== Integrin adhesion complex proteins from mouse pancreatic cancer cells adhered to fibronectin (rows 1–210 of 421) ==

Mouse pancreatic ductal adenocarcinoma cells, the KPC-1 line and an inducible-KRAS (iKRAS) line, were allowed to attach to a fibronectin-coated surface for 3 or 12 hours. The integrin adhesion complexes that anchor each cell to the surface were then isolated: cell bodies were stripped away and the adhesion sites left on the substrate were collected. The KPC model carries mutant Kras and Trp53 in the pancreas, and these complexes are where integrins join the extracellular matrix to the actin cytoskeleton. All conditions are pooled here.

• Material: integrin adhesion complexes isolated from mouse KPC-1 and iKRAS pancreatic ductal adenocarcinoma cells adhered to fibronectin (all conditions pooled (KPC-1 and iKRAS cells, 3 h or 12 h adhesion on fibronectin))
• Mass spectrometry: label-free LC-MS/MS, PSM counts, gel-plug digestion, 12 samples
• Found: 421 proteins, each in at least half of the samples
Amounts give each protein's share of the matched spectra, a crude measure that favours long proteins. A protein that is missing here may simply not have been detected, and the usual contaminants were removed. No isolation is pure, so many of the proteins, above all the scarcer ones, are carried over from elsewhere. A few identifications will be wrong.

Fibronectin (Fn1): 7.1%, usual location: secreted and extracellular space; Basement membrane-specific heparan sulfate proteoglycan core protein (Hspg2): 5.6%, usual location: secreted and extracellular space; Laminin subunit alpha-5 (Lama5): 3.4%, usual location: secreted and extracellular space; Plectin (Plec): 2.4%, found in 10 of 12, usual location: cytoplasm and cytoskeleton; Myosin-9 (Myh9): 2.4%, usual location: cytoplasm and cytoskeleton; Filamin-A (Flna): 1.9%, usual location: cytoplasm and cell cortex; Keratin, type II cytoskeletal 8 (Krt8): 1.8%, usual location: cytoplasm and nucleus; Vimentin (Vim): 1.8%, usual location: cytoplasm and cytoskeleton; Actin, cytoplasmic 1 (Actb): 1.8%, usual location: cytoplasm and cytoskeleton; Filamin-B (Flnb): 1.8%, usual location: cytoplasm and cell cortex; Laminin subunit gamma-1 (Lamc1): 1.7%, usual location: secreted and extracellular space; Laminin subunit beta-1 (Lamb1): 1.6%, usual location: secreted and extracellular space; Talin-1 (Tln1): 1.6%, usual location: cell projection and ruffle membrane; Nidogen-1 (Nid1): 1.2%, usual location: secreted and extracellular space; Keratin, type I cytoskeletal 19 (Krt19): 1.1%; Alpha-actinin-4 (Actn4): 1.1%, usual location: nucleus and cytoplasm; Latent-transforming growth factor beta-binding protein 1 (Ltbp1): 1%, usual location: secreted and extracellular space; Nephronectin (Npnt): 1%, usual location: secreted and extracellular space.
Semaphorin-3C (Sema3c): 0.96%, usual location: secreted; Keratin, type I cytoskeletal 18 (Krt18): 0.92%, usual location: nucleus and cytoplasm; CCN family member 1 (Ccn1): 0.89%, usual location: secreted; Protein-glutamine gamma-glutamyltransferase 2 (Tgm2): 0.89%, usual location: cytoplasm and cytosol; Multifunctional procollagen lysine hydroxylase and glycosyltransferase LH3 (Plod3): 0.89%, usual location: rough endoplasmic reticulum and endoplasmic reticulum; Tubulointerstitial nephritis antigen-like (Tinagl1): 0.81%, usual location: secreted; Endoplasmic reticulum chaperone BiP (Hspa5): 0.77%, usual location: endoplasmic reticulum and melanosome; Fibulin-2 (Fbln2): 0.77%, usual location: secreted and extracellular space; Spectrin alpha chain, non-erythrocytic 1 (Sptan1): 0.71%, found in 9 of 12, usual location: cytoplasm and cytoskeleton; Elongation factor 1-alpha 1 (Eef1a1): 0.71%, usual location: cytoplasm and nucleus; Collagen alpha-1(XVIII) chain (Col18a1): 0.7%, usual location: secreted and extracellular space; Alpha-actinin-1 (Actn1): 0.7%, found in 9 of 12, usual location: cytoplasm and cytoskeleton; Heat shock cognate 71 kDa protein (Hspa8): 0.67%, usual location: cytoplasm and melanosome; Peroxidasin homolog (Pxdn): 0.66%, usual location: secreted and extracellular space; Procollagen galactosyltransferase 1 (Colgalt1): 0.66%, usual location: endoplasmic reticulum; Glyceraldehyde-3-phosphate dehydrogenase (Gapdh): 0.66%, usual location: cytoplasm and cytosol; Serine protease HTRA1 (Htra1): 0.65%, usual location: cell membrane and secreted; CCN family member 2 (Ccn2): 0.65%, usual location: secreted and extracellular space.
Plasminogen activator inhibitor 1 (Serpine1): 0.58%, usual location: secreted; Collagen alpha-2(IV) chain (Col4a2): 0.56%, usual location: secreted and extracellular space; Semaphorin-3E (Sema3e): 0.55%, usual location: secreted; ADAMTS-like protein 4 (Adamtsl4): 0.54%, usual location: secreted and extracellular space; Spectrin beta chain, non-erythrocytic 1 (Sptbn1): 0.52%, found in 9 of 12, usual location: cytoplasm and cytoskeleton; Laminin subunit beta-2 (Lamb2): 0.51%, found in 11 of 12, usual location: secreted and extracellular space; Ras GTPase-activating-like protein IQGAP1 (Iqgap1): 0.5%, usual location: cell membrane and nucleus; Histone H1.4 (H1-4): 0.5%, usual location: nucleus and chromosome; Thrombospondin type-1 domain-containing protein 4 (Thsd4): 0.49%, usual location: secreted and extracellular space; Histone H1.3 (H1-3): 0.47%, usual location: nucleus and chromosome; Annexin A2 (Anxa2): 0.47%, usual location: secreted and extracellular space; Angiopoietin-related protein 4 (Angptl4): 0.45%, usual location: secreted and extracellular space; Collagen alpha-1(IV) chain (Col4a1): 0.44%, usual location: secreted and extracellular space; Pyruvate kinase PKM (Pkm): 0.44%, usual location: cytoplasm and nucleus; Agrin (Agrn): 0.44%, found in 10 of 12, usual location: synapse and cell membrane; Galectin-9 (Lgals9): 0.44%, usual location: cytoplasm and nucleus; Keratin, type II cytoskeletal 7 (Krt7): 0.44%, found in 8 of 12; Histone H1.0 (H1-0): 0.43%, usual location: nucleus and chromosome.
Versican core protein (Vcan): 0.42%, usual location: secreted and extracellular space; Integrin alpha-V (Itgav): 0.42%, usual location: cell membrane and cell junction; Nucleolin (Ncl): 0.41%, usual location: nucleus and nucleolus; Lysyl oxidase homolog 4 (Loxl4): 0.41%, usual location: secreted and extracellular space; Lysyl oxidase homolog 2 (Loxl2): 0.41%, usual location: secreted and extracellular space; Moesin (Msn): 0.4%, usual location: cell membrane and cytoplasm; Small ribosomal subunit protein eS8 (Rps8): 0.39%, usual location: cytoplasm and membrane; Histone H1.5 (H1-5): 0.37%, usual location: nucleus and chromosome; Tubulin beta-5 chain (Tubb5): 0.37%, found in 11 of 12, usual location: cytoplasm and cytoskeleton; Angiopoietin-related protein 2 (Angptl2): 0.37%, found in 11 of 12, usual location: secreted; Procollagen-lysine,2-oxoglutarate 5-dioxygenase 1 (Plod1): 0.36%, usual location: rough endoplasmic reticulum membrane; Tubulin alpha-4A chain (Tuba4a): 0.36%, found in 11 of 12, usual location: cytoplasm and cytoskeleton; Ezrin (Ezr): 0.35%, usual location: apical cell membrane and cell projection; EH domain-containing protein 3 (Ehd3): 0.33%, usual location: recycling endosome membrane and cell membrane; Galectin-3 (Lgals3): 0.33%, usual location: cytoplasm and nucleus; Protein disulfide-isomerase (P4hb): 0.31%, usual location: endoplasmic reticulum and melanosome; Histone H1.2 (H1-2): 0.3%, found in 7 of 12, usual location: nucleus and chromosome; Complement C1q tumor necrosis factor-related protein 3 (C1qtnf3): 0.28%, usual location: secreted.
GTP-binding nuclear protein Ran (Ran): 0.28%, usual location: nucleus and cytoplasm; Ubiquitin-ribosomal protein eS31 fusion protein (Rps27a): 0.28%, usual location: cytoplasm and nucleus; Ras-related protein Rap-1b (Rap1b): 0.27%, usual location: cell membrane and cytoplasm; Tissue-type plasminogen activator (Plat): 0.26%, usual location: secreted and extracellular space; Histone H4 (H4c1): 0.26%, usual location: nucleus and chromosome; Vinculin (Vcl): 0.26%, usual location: cell membrane and cell junction; Probable ATP-dependent RNA helicase DDX5 (Ddx5): 0.26%, usual location: nucleus and nucleolus; Clathrin heavy chain 1 (Cltc): 0.25%, found in 10 of 12, usual location: cytoplasmic vesicle membrane and membrane; Annexin A1 (Anxa1): 0.25%, usual location: nucleus and cytoplasm; Extracellular matrix protein 1 (Ecm1): 0.25%, found in 10 of 12, usual location: secreted and extracellular space; Endoplasmin (Hsp90b1): 0.25%, usual location: endoplasmic reticulum and sarcoplasmic reticulum lumen; Histone H1.1 (H1-1): 0.24%, found in 10 of 12, usual location: nucleus and chromosome; Heterogeneous nuclear ribonucleoprotein A3 (Hnrnpa3): 0.23%, usual location: nucleus; Thrombospondin-1 (Thbs1): 0.22%, usual location: secreted and cell surface; Semaphorin-3B (Sema3b): 0.22%, usual location: secreted; Prolyl 4-hydroxylase subunit alpha-1 (P4ha1): 0.22%, usual location: endoplasmic reticulum; EMILIN-2 (Emilin2): 0.21%, found in 6 of 12, usual location: secreted and extracellular space; Semaphorin-3A (Sema3a): 0.21%, found in 11 of 12, usual location: secreted.
Scaffold protein ILK (Ilk): 0.2%, usual location: cell junction and focal adhesion; Large ribosomal subunit protein uL23 (Rpl23a): 0.2%, usual location: cytoplasm and nucleus; UDP-glucose 6-dehydrogenase (Ugdh): 0.2%, found in 11 of 12; E3 ubiquitin-protein ligase NEDD4 (Nedd4): 0.2%, usual location: cytoplasm and nucleus; Serpin H1 (Serpinh1): 0.19%, usual location: endoplasmic reticulum; Integrin beta-1 (Itgb1): 0.19%, usual location: cell membrane and cell projection; Myb-binding protein 1A (Mybbp1a): 0.19%, found in 11 of 12, usual location: nucleus and nucleolus; Tubulin beta-4B chain (Tubb4b): 0.19%, found in 7 of 12, usual location: cytoplasm and cytoskeleton; Histone H2B type 1-F/J/L (H2bc7): 0.19%, usual location: nucleus and chromosome; Metalloproteinase inhibitor 3 (Timp3): 0.18%, usual location: secreted and extracellular space; Vasodilator-stimulated phosphoprotein (Vasp): 0.18%, usual location: cytoplasm and cytoskeleton; Transforming protein RhoA (Rhoa): 0.18%, found in 10 of 12, usual location: cell membrane and cytoplasm; Tubulin alpha-1B chain (Tuba1b): 0.18%, found in 7 of 12, usual location: cytoplasm and cytoskeleton; Small ribosomal subunit protein uS3 (Rps3): 0.18%, usual location: cytoplasm and nucleus; Large ribosomal subunit protein eL30 (Rpl30): 0.18%, usual location: cytoplasm; Peptidyl-prolyl cis-trans isomerase A (Ppia): 0.18%, usual location: cytoplasm and secreted; Elongation factor 2 (Eef2): 0.17%, usual location: cytoplasm and nucleus; Small ribosomal subunit protein uS8 (Rps15a): 0.17%, usual location: cytoplasm and nucleus.
Ras-related C3 botulinum toxin substrate 1 (Rac1): 0.17%, usual location: cell membrane and melanosome; Nucleolar protein 56 (Nop56): 0.17%, found in 11 of 12, usual location: nucleus and nucleolus; Heat shock protein HSP 90-beta (Hsp90ab1): 0.17%, usual location: cytoplasm and melanosome; Heterogeneous nuclear ribonucleoprotein U (Hnrnpu): 0.17%, usual location: nucleus and chromosome; Histone H2A type 1 (Hist1h2ab): 0.16%; Fermitin family homolog 3 (Fermt3): 0.16%, usual location: cell projection and podosome; ATP-dependent RNA helicase DDX3X (Ddx3x): 0.16%, found in 11 of 12, usual location: cell membrane and nucleus; Integrin beta-3 (Itgb3): 0.16%, found in 11 of 12, usual location: cell membrane and cell projection; Myosin light polypeptide 6 (Myl6): 0.16%; Integrin alpha-6 (Itga6): 0.16%, found in 10 of 12, usual location: cell membrane; Unconventional myosin-Ic (Myo1c): 0.16%, usual location: cytoplasm and nucleus; Ras GTPase-activating protein-binding protein 1 (G3bp1): 0.16%, found in 9 of 12, usual location: cytoplasm and cytosol; Large ribosomal subunit protein uL14 (Rpl23): 0.15%, found in 11 of 12, usual location: cytoplasm; Phosphoglycerate kinase 1 (Pgk1): 0.15%, found in 11 of 12, usual location: cytoplasm and cytosol; Gelsolin (Gsn): 0.15%, usual location: cytoplasm and cytoskeleton; Small ribosomal subunit protein eS26 (Rps26): 0.15%, usual location: cytoplasm and cytosol; Eukaryotic translation initiation factor 2 subunit 3, X-linked (Eif2s3x): 0.15%, usual location: cytoplasm and cytosol; Large ribosomal subunit protein eL27 (Rpl27): 0.15%, usual location: cytoplasm and cytosol.
Galectin-3-binding protein (Lgals3bp): 0.15%, usual location: secreted and extracellular space; ATP-dependent RNA helicase A (Dhx9): 0.15%, usual location: nucleus and nucleoplasm; Tensin-3 (Tns3): 0.15%, found in 10 of 12, usual location: cell junction and focal adhesion; Large ribosomal subunit protein uL15 (Rpl27a): 0.15%, usual location: cytoplasm; Prelamin-A/C (Lmna): 0.14%, found in 11 of 12, usual location: nucleus and nucleoplasm; Small ribosomal subunit protein uS13 (Rps18): 0.14%, usual location: cytoplasm; Small ribosomal subunit protein RACK1 (Rack1): 0.14%, usual location: cell membrane and cytoplasm; Insulin-like growth factor-binding protein 3 (Igfbp3): 0.14%, usual location: secreted; Small ribosomal subunit protein eS4 (Rps4x): 0.13%, usual location: cytoplasm and nucleus; Heterogeneous nuclear ribonucleoprotein H (Hnrnph1): 0.13%, usual location: nucleus and nucleoplasm; Heterogeneous nuclear ribonucleoprotein Q (Syncrip): 0.13%, found in 10 of 12, usual location: nucleus and nucleoplasm; Y-box-binding protein 1 (Ybx1): 0.13%, usual location: cytoplasm and nucleus; Small ribosomal subunit protein eS24 (Rps24): 0.13%, found in 11 of 12, usual location: cytoplasm and nucleus; Small ribosomal subunit protein uS5 (Rps2): 0.13%, usual location: cytoplasm and nucleus; LIM and senescent cell antigen-like-containing domain protein 1 (Lims1): 0.13%, found in 10 of 12, usual location: cell junction and focal adhesion; Small nuclear ribonucleoprotein-associated protein N (Snrpn): 0.13%, usual location: nucleus; rRNA 2'-O-methyltransferase fibrillarin (Fbl): 0.13%, found in 10 of 12, usual location: nucleus and nucleolus; Tubulin beta-1 chain (Tubb1): 0.12%, usual location: cytoplasm and cytoskeleton.
Peptidyl-prolyl cis-trans isomerase FKBP9 (Fkbp9): 0.12%, usual location: endoplasmic reticulum; Eukaryotic translation initiation factor 2 subunit 1 (Eif2s1): 0.12%, found in 10 of 12, usual location: cytoplasm and stress granule; EH domain-containing protein 4 (Ehd4): 0.12%, found in 9 of 12, usual location: early endosome membrane and recycling endosome membrane; Galectin-1 (Lgals1): 0.12%, usual location: secreted and extracellular space; EH domain-containing protein 1 (Ehd1): 0.12%, found in 7 of 12, usual location: recycling endosome membrane and early endosome membrane; Large ribosomal subunit protein eL24 (Rpl24): 0.11%, found in 11 of 12, usual location: cytoplasm; Heterogeneous nuclear ribonucleoprotein K (Hnrnpk): 0.11%, found in 10 of 12, usual location: cytoplasm and nucleus; Small ribosomal subunit protein eS1 (Rps3a): 0.11%, usual location: cytoplasm and nucleus; A disintegrin and metalloproteinase with thrombospondin motifs 1 (Adamts1): 0.11%, found in 10 of 12, usual location: secreted and extracellular space; Elongation factor 1-gamma (Eef1g): 0.11%; Adenosylhomocysteinase (Ahcy): 0.11%, found in 10 of 12, usual location: cytoplasm and melanosome; Small ribosomal subunit protein eS7 (Rps7): 0.11%, usual location: cytoplasm and cytoskeleton; Small ribosomal subunit protein uS9 (Rps16): 0.11%, usual location: cytoplasm and nucleus; Integrin alpha-5 (Itga5): 0.11%, found in 10 of 12, usual location: cell membrane and cell junction; ADP-ribosylation factor 6 (Arf6): 0.11%, usual location: cytoplasm and cytosol; Procollagen C-endopeptidase enhancer 2 (Pcolce2): 0.11%, found in 11 of 12, usual location: secreted; Complement C3 (C3): 0.11%, usual location: secreted and cell surface; Alpha-enolase (Eno1): 0.11%, found in 11 of 12, usual location: cytoplasm and cell membrane.
Cartilage-associated protein (Crtap): 0.11%, found in 10 of 12, usual location: secreted and extracellular space; Large ribosomal subunit protein uL24 (Rpl26): 0.11%, found in 10 of 12, usual location: cytoplasm; L-lactate dehydrogenase A chain (Ldha): 0.1%, found in 11 of 12, usual location: cytoplasm; Four and a half LIM domains protein 1 (Fhl1): 0.1%, usual location: cytoplasm and nucleus; Divergent protein kinase domain 2A (Dipk2a): 0.1%, found in 10 of 12, usual location: Golgi and cytoplasmic vesicle; Polyadenylate-binding protein 1 (Pabpc1): 0.1%, found in 11 of 12, usual location: cytoplasm and stress granule; Large ribosomal subunit protein uL18 (Rpl5): 0.1%, usual location: cytoplasm and nucleus; Insulin-like growth factor-binding protein 7 (Igfbp7): 0.1%, found in 10 of 12, usual location: secreted; Actin-related protein 2/3 complex subunit 1B (Arpc1b): 0.1%, found in 10 of 12, usual location: cytoplasm and cytoskeleton; Large ribosomal subunit protein uL3 (Rpl3): 0.1%, found in 11 of 12, usual location: nucleus and nucleolus; H/ACA ribonucleoprotein complex subunit DKC1 (Dkc1): 0.099%, usual location: nucleus and nucleolus; Tight junction protein 1 (Tjp1): 0.099%, found in 11 of 12, usual location: cell membrane and cell junction; Peptidyl-prolyl cis-trans isomerase B (Ppib): 0.098%, found in 11 of 12, usual location: endoplasmic reticulum and melanosome; Nucleolar RNA helicase 2 (Ddx21): 0.098%, usual location: nucleus and nucleolus; Small nuclear ribonucleoprotein Sm D3 (Snrpd3): 0.098%, usual location: cytoplasm and cytosol; ADP-ribosylation factor 3 (Arf3): 0.098%, usual location: Golgi and cytoplasm; Carboxypeptidase N catalytic chain (Cpn1): 0.097%, usual location: secreted and extracellular space; Non-selective voltage-gated ion channel VDAC1 (Vdac1): 0.097%, found in 9 of 12, usual location: mitochondrion and cell membrane.
Nascent polypeptide-associated complex subunit alpha, muscle-specific form (Naca): 0.096%, found in 11 of 12, usual location: cytoplasm and nucleus; Small nuclear ribonucleoprotein Sm D2 (Snrpd2): 0.095%, usual location: cytoplasm and cytosol; Small ribosomal subunit protein uS4 (Rps9): 0.095%, found in 11 of 12, usual location: cytoplasm and nucleus; Integrin beta-5 (Itgb5): 0.094%, usual location: cell membrane; Large ribosomal subunit protein uL11 (Rpl12): 0.094%, found in 11 of 12, usual location: cytoplasm; Heat shock 70 kDa protein 1B (Hspa1b): 0.094%, found in 7 of 12, usual location: cytoplasm and cytoskeleton; Small nuclear ribonucleoprotein Sm D1 (Snrpd1): 0.093%, usual location: cytoplasm and cytosol; Transforming growth factor-beta-induced protein ig-h3 (Tgfbi): 0.093%, usual location: secreted and extracellular space; Serine protease 23 (Prss23): 0.092%, found in 8 of 12, usual location: secreted; Carbonyl reductase [NADPH] 1 (Cbr1): 0.092%, usual location: cytoplasm; Non-POU domain-containing octamer-binding protein (Nono): 0.092%, found in 11 of 12, usual location: nucleus and nucleolus; Small ribosomal subunit protein eS19 (Rps19): 0.09%, found in 11 of 12, usual location: cytoplasm and nucleus; Large ribosomal subunit protein uL2 (Rpl8): 0.089%, found in 11 of 12, usual location: cytoplasm; Large ribosomal subunit protein eL32 (Rpl32): 0.089%, found in 10 of 12, usual location: cytoplasm; Latent-transforming growth factor beta-binding protein 4 (Ltbp4): 0.089%, found in 8 of 12, usual location: secreted and extracellular space; ADP/ATP translocase 2 (Slc25a5): 0.089%, found in 10 of 12, usual location: mitochondrion and membrane; High mobility group protein B1 (Hmgb1): 0.088%, found in 11 of 12, usual location: nucleus and cytoplasm; 14-3-3 protein zeta/delta (Ywhaz): 0.088%, found in 11 of 12, usual location: cytoplasm and melanosome.
Matrilin-2 (Matn2): 0.087%, found in 8 of 12, usual location: secreted; ADP-ribosylation factor 4 (Arf4): 0.087%, found in 11 of 12, usual location: Golgi and membrane; Cysteine and glycine-rich protein 1 (Csrp1): 0.087%, found in 11 of 12, usual location: nucleus; Large ribosomal subunit protein eL6 (Rpl6): 0.086%, usual location: cytoplasm and cytosol; T-complex protein 1 subunit gamma (Cct3): 0.086%, usual location: cytoplasm; Small ribosomal subunit protein uS15 (Rps13): 0.086%, found in 10 of 12, usual location: cytoplasm and nucleus; Protein 4.1 (Epb41): 0.085%, found in 8 of 12, usual location: nucleus and cytoplasm; Transforming growth factor beta-1 proprotein (Tgfb1): 0.084%, found in 11 of 12, usual location: secreted and extracellular space; Protein disulfide-isomerase A3 (Pdia3): 0.084%, usual location: endoplasmic reticulum and melanosome; Small ribosomal subunit protein uS11 (Rps14): 0.083%, usual location: cytoplasm and nucleus; Large ribosomal subunit protein eL22 (Rpl22): 0.082%, usual location: cytoplasm; Splicing factor, proline- and glutamine-rich (Sfpq): 0.082%, found in 10 of 12, usual location: nucleus and cytoplasm.

The most abundant proteins are basement-membrane and matrix components (fibronectin, perlecan, laminins, nidogen), alongside core adhesion and actin-linking proteins such as talin-1, filamins, alpha-actinins and plectin. Fibronectin partly reflects the coated surface as well as matrix the cells deposited. The epithelial keratins 8, 18 and 19 fit the ductal origin of the cells, and histones and other abundant intracellular proteins are common carry-over in this kind of enrichment. Values are each protein's share of all peptide-spectrum matches in a sample, not absolute amounts.